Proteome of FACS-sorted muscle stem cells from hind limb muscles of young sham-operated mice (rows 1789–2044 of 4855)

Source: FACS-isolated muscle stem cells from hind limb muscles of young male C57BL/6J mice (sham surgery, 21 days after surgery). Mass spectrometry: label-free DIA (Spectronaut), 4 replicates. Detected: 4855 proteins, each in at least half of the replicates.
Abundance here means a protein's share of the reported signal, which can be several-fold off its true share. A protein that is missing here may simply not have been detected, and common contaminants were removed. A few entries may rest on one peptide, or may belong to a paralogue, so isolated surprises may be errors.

rank,gene,accession,protein_name,abundance (ppm)
1789,Lsm4,Q9QXA5,U6 snRNA-associated Sm-like protein LSm4,75
1790,Srsf9,Q9D0B0,Serine/arginine-rich splicing factor 9,75
1791,Dysf,Q9ESD7,Dysferlin,75
1792,Fyn/Yes1,P39688,Tyrosine-protein kinase Fyn,75
1793,Adpgk,Q8VDL4,ADP-dependent glucokinase,75
1794,Fam136a,Q9CR98,Protein FAM136A,75
1795,Srp14,P16254,Signal recognition particle 14 kDa protein,75
1796,Clpp,O88696,"ATP-dependent Clp protease proteolytic subunit, mitochondrial",75
1797,Strn3,Q9ERG2,Striatin-3,75
1798,Sh3glb1,Q9JK48,Endophilin-B1,75
1799,Col6a1,Q04857,Collagen alpha-1(VI) chain,75
1800,Atp6v0d1,P51863,V-type proton ATPase subunit d 1,75
1801,Sf3b4,Q8QZY9,Splicing factor 3B subunit 4,75
1802,Cggbp1,Q8BHG9,CGG triplet repeat-binding protein 1,75
1803,Nup214,Q80U93,Nuclear pore complex protein Nup214,75
1804,Ube3c,Q80U95,Ubiquitin-protein ligase E3C,75
1805,Ctnnbl1,Q9CWL8,Beta-catenin-like protein 1,75
1806,Rabep2,Q91WG2,Rab GTPase-binding effector protein 2,75
1807,Nasp,Q99MD9,Nuclear autoantigenic sperm protein,75
1808,Cdc42ep4,Q9JM96,Cdc42 effector protein 4,75
1809,Gid8,Q9D7M1,Glucose-induced degradation protein 8 homolog,74
1810,Gspt1,Q8R050,Eukaryotic peptide chain release factor GTP-binding subunit ERF3A,74
1811,Rpa1,Q8VEE4,Replication protein A 70 kDa DNA-binding subunit,74
1812,Naa11,Q3UX61,N-alpha-acetyltransferase 11,74
1813,Slc9a1,Q61165,Sodium/hydrogen exchanger 1,74
1814,Pycr2,Q922Q4,Pyrroline-5-carboxylate reductase 2,74
1815,Lzic,Q8K3C3,Protein LZIC,74
1816,Tfrc,Q62351,Transferrin receptor protein 1,74
1817,Rbfox2,Q8BP71,RNA binding protein fox-1 homolog 2,74
1818,Dctn3,Q9Z0Y1,Dynactin subunit 3,74
1819,Gtpbp4,Q99ME9,GTP-binding protein 4,74
1820,Polr2c,P97760,DNA-directed RNA polymerase II subunit RPB3,74
1821,Mob1b/Mob1a,Q8BPB0,MOB kinase activator 1B,74
1822,Plscr3,Q9JIZ9,Phospholipid scramblase 3,73
1823,Add1,Q9QYC0,Alpha-adducin,73
1824,Mrps27,Q8BK72,Small ribosomal subunit protein mS27,73
1825,Arih1,Q9Z1K5,E3 ubiquitin-protein ligase ARIH1,73
1826,Wbp11,Q923D5,WW domain-binding protein 11,73
1827,Dock7,Q8R1A4,Dedicator of cytokinesis protein 7,73
1828,Mycbp,Q9EQS3,c-Myc-binding protein,73
1829,Clmn,Q8C5W0,Calmin,73
1830,Plin3,Q9DBG5,Perilipin-3,73
1831,Cdc16,Q8R349,Cell division cycle protein 16 homolog,73
1832,Pds5a,Q6A026,Sister chromatid cohesion protein PDS5 homolog A,73
1833,Sin3a,Q60520,Paired amphipathic helix protein Sin3a,73
1834,Napg,Q9CWZ7,Gamma-soluble NSF attachment protein,73
1835,Ddi2,A2ADY9,Protein DDI1 homolog 2,73
1836,Ap1b1,O35643,AP-1 complex subunit beta-1,73
1837,Cnrip1,Q5M8N0,CB1 cannabinoid receptor-interacting protein 1,73
1838,Preb,Q9WUQ2,Guanine nucleotide-exchange factor SEC12,72
1839,Uba3,Q8C878,NEDD8-activating enzyme E1 catalytic subunit,72
1840,Ctdsp1,P58466,Carboxy-terminal domain RNA polymerase II polypeptide A small phosphatase 1,72
1841,Ero1a,Q8R180,ERO1-like protein alpha,72
1842,Nqo2,Q9JI75,Ribosyldihydronicotinamide dehydrogenase [quinone],72
1843,Mcmbp,Q8R3C0,Mini-chromosome maintenance complex-binding protein,72
1844,Mrtfb,P59759,Myocardin-related transcription factor B,72
1845,As3mt,Q91WU5,Arsenite methyltransferase,72
1846,Stoml2,Q99JB2,"Stomatin-like protein 2, mitochondrial",71
1847,Zbtb20,Q8K0L9,Zinc finger and BTB domain-containing protein 20,71
1848,Pgm3,Q9CYR6,Phosphoacetylglucosamine mutase,71
1849,Nfic,P70255,Nuclear factor 1 C-type,71
1850,Ddx41,Q91VN6,Probable ATP-dependent RNA helicase DDX41,71
1851,Drg2,Q9QXB9,Developmentally-regulated GTP-binding protein 2,71
1852,Smtn,Q921U8,Smoothelin,71
1853,Eps8,Q08509,Epidermal growth factor receptor kinase substrate 8,71
1854,Rnmt,Q9D0L8,mRNA cap guanine-N(7) methyltransferase,71
1855,Arfgap2,Q99K28,ADP-ribosylation factor GTPase-activating protein 2,70
1856,Pfdn2,O70591,Prefoldin subunit 2,70
1857,Eloc,P83940,Elongin-C,70
1858,Adss2,P46664,Adenylosuccinate synthetase isozyme 2,70
1859,Kars1,Q99MN1,Lysine--tRNA ligase,70
1860,Nup107,Q8BH74,Nuclear pore complex protein Nup107,70
1861,Hacd2,Q9D3B1,Very-long-chain (3R)-3-hydroxyacyl-CoA dehydratase 2,70
1862,Nup35,Q8R4R6,Nucleoporin NUP35,70
1863,Mbd2,Q9Z2E1,Methyl-CpG-binding domain protein 2,70
1864,Map1s,Q8C052,Microtubule-associated protein 1S,69
1865,Hibch,Q8QZS1,"3-hydroxyisobutyryl-CoA hydrolase, mitochondrial",69
1866,Pfdn6,Q03958,Prefoldin subunit 6,69
1867,Syne3,Q4FZC9,Nesprin-3,69
1868,Trdn,E9Q9K5,Triadin,69
1869,Stpg2,Q8C8J0,Sperm-tail PG-rich repeat-containing protein 2,69
1870,Trabd,Q99JY4,TraB domain-containing protein,69
1871,Pcmt1,P23506,Protein-L-isoaspartate(D-aspartate) O-methyltransferase,69
1872,Snx9,Q91VH2,Sorting nexin-9,69
1873,Tmem205,Q91XE8,Transmembrane protein 205,69
1874,Exosc5,Q9CRA8,Exosome complex component RRP46,69
1875,Mtnd5,P03921,NADH-ubiquinone oxidoreductase chain 5,69
1876,Colgalt1,Q8K297,Procollagen galactosyltransferase 1,69
1877,Coq5,Q9CXI0,"2-methoxy-6-polyprenyl-1,4-benzoquinol methylase, mitochondrial",69
1878,Sec63,Q8VHE0,Translocation protein SEC63 homolog,68
1879,Srprb,P47758,Signal recognition particle receptor subunit beta,68
1880,Cul1,Q9WTX6,Cullin-1,68
1881,Hmga1,P17095,High mobility group protein HMG-I/HMG-Y,68
1882,Snap23,O09044,Synaptosomal-associated protein 23,68
1883,Praf2,Q9JIG8,PRA1 family protein 2,68
1884,Mta3,Q924K8,Metastasis-associated protein MTA3,68
1885,Snrpc,Q62241,U1 small nuclear ribonucleoprotein C,68
1886,Cnn2,Q08093,Calponin-2,68
1887,Arl1,P61211,ADP-ribosylation factor-like protein 1,68
1888,Smarce1,O54941,SWI/SNF-related matrix-associated actin-dependent regulator of chromatin subfamily E member 1,68
1889,Ndufb1,P0DN34,NADH dehydrogenase [ubiquinone] 1 beta subcomplex subunit 1,68
1890,Ebf1,Q07802,Transcription factor COE1,68
1891,Nceh1,Q8BLF1,Neutral cholesterol ester hydrolase 1,68
1892,Fhl3,Q9R059,Four and a half LIM domains protein 3,68
1893,Ogt,Q8CGY8,UDP-N-acetylglucosamine--peptide N-acetylglucosaminyltransferase 110 kDa subunit,68
1894,Pdlim5,Q8CI51,PDZ and LIM domain protein 5,68
1895,Cnot3,Q8K0V4,CCR4-NOT transcription complex subunit 3,67
1896,Uso1,Q9Z1Z0,General vesicular transport factor p115,67
1897,Brd4,Q9ESU6,Bromodomain-containing protein 4,67
1898,Myo1d,Q5SYD0,Unconventional myosin-Id,67
1899,Pdp1,Q3UV70,"[Pyruvate dehydrogenase [acetyl-transferring]]-phosphatase 1, mitochondrial",67
1900,Cd99,Q8VCN6,CD99 antigen,67
1901,Cpq,Q9WVJ3,Carboxypeptidase Q,67
1902,Rheb,Q921J2,GTP-binding protein Rheb,67
1903,Eif4g1,Q6NZJ6,Eukaryotic translation initiation factor 4 gamma 1,67
1904,Nup58,Q8R332,Nucleoporin p58/p45,67
1905,Slc39a7,Q31125,Zinc transporter SLC39A7,67
1906,Akr1e2,Q9DCT1,"1,5-anhydro-D-fructose reductase",67
1907,Dpf2,Q61103,Zinc finger protein ubi-d4,67
1908,Gstk1,Q9DCM2,Glutathione S-transferase kappa 1,67
1909,Dhcr7,O88455,7-dehydrocholesterol reductase,66
1910,Rbmxl1,Q91VM5,"RNA binding motif protein, X-linked-like-1",66
1911,Fdps,Q920E5,Farnesyl pyrophosphate synthase,66
1912,Ptk2,P34152,Focal adhesion kinase 1,66
1913,Ppic,P30412,Peptidyl-prolyl cis-trans isomerase C,66
1914,Eci2,Q9WUR2,Enoyl-CoA delta isomerase 2,66
1915,Lgals9,O08573,Galectin-9,66
1916,Ylpm1,Q9R0I7,YLP motif-containing protein 1,66
1917,Zscan26,Q5RJ54,Zinc finger and SCAN domain-containing protein 26,66
1918,Uchl3,Q9JKB1,Ubiquitin carboxyl-terminal hydrolase isozyme L3,66
1919,Nfkb1,P25799,Nuclear factor NF-kappa-B p105 subunit,66
1920,Gpd2,Q64521,"Glycerol-3-phosphate dehydrogenase, mitochondrial",66
1921,Deptor,Q570Y9,DEP domain-containing mTOR-interacting protein,66
1922,Cutc,Q9D8X1,Copper homeostasis protein cutC homolog,66
1923,Nck1,Q99M51,SH2/SH3 adapter protein Nck1,66
1924,Ythdf3,Q8BYK6,YTH domain-containing family protein 3,66
1925,Nckap1,P28660,Nck-associated protein 1,65
1926,Tmem11,Q8BK08,"Transmembrane protein 11, mitochondrial",65
1927,Paf1,Q8K2T8,RNA polymerase II-associated factor 1 homolog,65
1928,Akap8,Q9DBR0,A-kinase anchor protein 8,65
1929,Brox,Q8K2Q7,BRO1 domain-containing protein BROX,65
1930,Surf6,P70279,Surfeit locus protein 6,65
1931,Ipo5,Q8BKC5,Importin-5,65
1932,Gpx7,Q99LJ6,Glutathione peroxidase 7,65
1933,Lrrc47,Q505F5,Leucine-rich repeat-containing protein 47,65
1934,Dlg1,Q811D0,Disks large homolog 1,65
1935,Surf4,Q64310,Surfeit locus protein 4,65
1936,Cdh15,P33146,Cadherin-15,65
1937,Ccdc6,D3YZP9,Coiled-coil domain-containing protein 6,65
1938,Rnaset2,Q9CQ01,Ribonuclease T2,65
1939,Stmn1,P54227,Stathmin,65
1940,Pon3,Q62087,Serum paraoxonase/lactonase 3,65
1941,Clcc1,Q99LI2,Chloride channel CLIC-like protein 1,65
1942,Fto,Q8BGW1,Alpha-ketoglutarate-dependent dioxygenase FTO,65
1943,Mtco1,P00397,Cytochrome c oxidase subunit 1,64
1944,Stx4,P70452,Syntaxin-4,64
1945,Rer1,Q9CQU3,Protein RER1,64
1946,Trip12,G5E870,E3 ubiquitin-protein ligase TRIP12,64
1947,Mtx1,P47802,Metaxin-1,64
1948,Fkbp1b,Q9Z2I2,Peptidyl-prolyl cis-trans isomerase FKBP1B,64
1949,Pon2,Q62086,Serum paraoxonase/arylesterase 2,64
1950,Col1a1,P11087,Collagen alpha-1(I) chain,64
1951,Plbd2,Q3TCN2,Putative phospholipase B-like 2,64
1952,Phgdh,Q61753,D-3-phosphoglycerate dehydrogenase,64
1953,Commd7,Q8BG94,COMM domain-containing protein 7,64
1954,Nat10,Q8K224,RNA cytidine acetyltransferase,64
1955,Yeats4,Q9CR11,YEATS domain-containing protein 4,64
1956,Asl,Q91YI0,Argininosuccinate lyase,64
1957,Tpp1,O89023,Tripeptidyl-peptidase 1,64
1958,Armc10,Q9D0L7,Armadillo repeat-containing protein 10,63
1959,Lpcat3,Q91V01,Lysophospholipid acyltransferase 5,63
1960,Hic1,Q9R1Y5,Hypermethylated in cancer 1 protein,63
1961,Atp6v1b2,P62814,"V-type proton ATPase subunit B, brain isoform",63
1962,Ahcyl1,Q80SW1,S-adenosylhomocysteine hydrolase-like protein 1,63
1963,Serf2,P84102,Small EDRK-rich factor 2,63
1964,Rab35,Q6PHN9,Ras-related protein Rab-35,63
1965,Dmap1,Q9JI44,DNA methyltransferase 1-associated protein 1,63
1966,Cav2,Q9WVC3,Caveolin-2,63
1967,Palmd,Q9JHU2,Palmdelphin,63
1968,Zc3h18,Q0P678,Zinc finger CCCH domain-containing protein 18,63
1969,Slc39a10,Q6P5F6,Zinc transporter ZIP10,63
1970,L3hypdh,Q9CXA2,Trans-L-3-hydroxyproline dehydratase,63
1971,Rps29,P62274,Small ribosomal subunit protein uS14,63
1972,Rexo2,Q9D8S4,"Oligoribonuclease, mitochondrial",63
1973,Cand2,Q6ZQ73,Cullin-associated NEDD8-dissociated protein 2,63
1974,Tax1bp3,Q9DBG9,Tax1-binding protein 3,63
1975,Mrpl14,Q9D1I6,Large ribosomal subunit protein uL14m,62
1976,Alg5,Q9DB25,Dolichyl-phosphate beta-glucosyltransferase,62
1977,Timm13,P62075,Mitochondrial import inner membrane translocase subunit Tim13,62
1978,Crebrf,Q8CDG5,CREB3 regulatory factor,62
1979,Eps15l1,Q60902,Epidermal growth factor receptor substrate 15-like 1,62
1980,Pex19,Q8VCI5,Peroxisomal biogenesis factor 19,62
1981,Hprt1,P00493,Hypoxanthine-guanine phosphoribosyltransferase,62
1982,Coq6,Q8R1S0,"Ubiquinone biosynthesis monooxygenase COQ6, mitochondrial",62
1983,Gnao1,P18872,Guanine nucleotide-binding protein G(o) subunit alpha,62
1984,Vps11,Q91W86,Vacuolar protein sorting-associated protein 11 homolog,62
1985,Nup98,Q6PFD9,Nuclear pore complex protein Nup98-Nup96,62
1986,Dcaf8,Q8N7N5,DDB1- and CUL4-associated factor 8,62
1987,Smndc1,Q8BGT7,Survival of motor neuron-related-splicing factor 30,62
1988,Tmem254,P0DN89,Transmembrane protein 254,62
1989,Csad,Q9DBE0,Cysteine sulfinic acid decarboxylase,62
1990,Ube2l3,P68037,Ubiquitin-conjugating enzyme E2 L3,62
1991,Wdr82,Q8BFQ4,WD repeat-containing protein 82,62
1992,Hmgn5,Q9JL35,High mobility group nucleosome-binding domain-containing protein 5,62
1993,Sec23b,Q9D662,Protein transport protein Sec23B,62
1994,Thoc2,B1AZI6,THO complex subunit 2,61
1995,Timm10,P62073,Mitochondrial import inner membrane translocase subunit Tim10,61
1996,Parn,Q8VDG3,Poly(A)-specific ribonuclease PARN,61
1997,Sf3a2,Q62203,Splicing factor 3A subunit 2,61
1998,Tsc22d3,Q9Z2S7,TSC22 domain family protein 3,61
1999,Rae1,Q8C570,mRNA export factor,61
2000,Scpep1,Q920A5,Retinoid-inducible serine carboxypeptidase,61
2001,Ganc,Q8BVW0,Neutral alpha-glucosidase C,61
2002,Impdh2,P24547,Inosine-5'-monophosphate dehydrogenase 2,61
2003,Tsnax,Q9QZE7,Translin-associated protein X,61
2004,Sntb1,Q99L88,Beta-1-syntrophin,61
2005,Rimoc1,Q8BR90,RAB7A-interacting MON1-CCZ1 complex subunit 1,61
2006,Sgcb,P82349,Beta-sarcoglycan,61
2007,Mndal,D0QMC3,Myeloid cell nuclear differentiation antigen-like protein,61
2008,RtcA,Q9D7H3,RNA 3'-terminal phosphate cyclase,61
2009,Mgp,P19788,Matrix Gla protein,61
2010,Pnpt1,Q8K1R3,"Polyribonucleotide nucleotidyltransferase 1, mitochondrial",61
2011,Stim1,P70302,Stromal interaction molecule 1,61
2012,Ces1d,Q8VCT4,Carboxylesterase 1D,61
2013,Dnajb11,Q99KV1,DnaJ homolog subfamily B member 11,61
2014,Shmt1,P50431,"Serine hydroxymethyltransferase, cytosolic",61
2015,Sap30bp,Q02614,SAP30-binding protein,61
2016,Psme3,P61290,Proteasome activator complex subunit 3,61
2017,Zeb2,Q9R0G7,Zinc finger E-box-binding homeobox 2,61
2018,Ppp1r12c,Q3UMT1,Protein phosphatase 1 regulatory subunit 12C,61
2019,Sart1,Q9Z315,U4/U6.U5 tri-snRNP-associated protein 1,61
2020,Ap3m1,Q9JKC8,AP-3 complex subunit mu-1,61
2021,Cdkn2aip,Q8BI72,CDKN2A-interacting protein,61
2022,Mfap1,Q9CQU1,Microfibrillar-associated protein 1,61
2023,Iap,P03975,IgE-binding protein,61
2024,Hexb,P20060,Beta-hexosaminidase subunit beta,61
2025,Atxn10,P28658,Ataxin-10,61
2026,Surf2,P09926,Surfeit locus protein 2,61
2027,Arhgef17,Q80U35,Rho guanine nucleotide exchange factor 17,60
2028,Ide,Q9JHR7,Insulin-degrading enzyme,60
2029,Cfdp1,O88271,Craniofacial development protein 1,60
2030,Bola1,Q9D8S9,BolA-like protein 1,60
2031,Nid2,O88322,Nidogen-2,60
2032,Smchd1,Q6P5D8,Structural maintenance of chromosomes flexible hinge domain-containing protein 1,60
2033,Clybl,Q8R4N0,"Citramalyl-CoA lyase, mitochondrial",60
2034,Edc4,Q3UJB9,Enhancer of mRNA-decapping protein 4,60
2035,Nup210,Q9QY81,Nuclear pore membrane glycoprotein 210,60
2036,Rpa2,Q62193,Replication protein A 32 kDa subunit,60
2037,Sdhd,Q9CXV1,"Succinate dehydrogenase [ubiquinone] cytochrome b small subunit, mitochondrial",60
2038,Toe1,Q9D2E2,Target of EGR1 protein 1,60
2039,Ubxn7,Q6P5G6,UBX domain-containing protein 7,60
2040,Septin6,Q9R1T4,Septin-6,60
2041,Gypc,Q78HU7,Glycophorin-C,60
2042,Slc25a1,Q8JZU2,"Tricarboxylate transport protein, mitochondrial",60
2043,Tcaf2,Q921K8,TRPM8 channel-associated factor 2,60
2044,Dynlrb1,P62627,Dynein light chain roadblock-type 1,60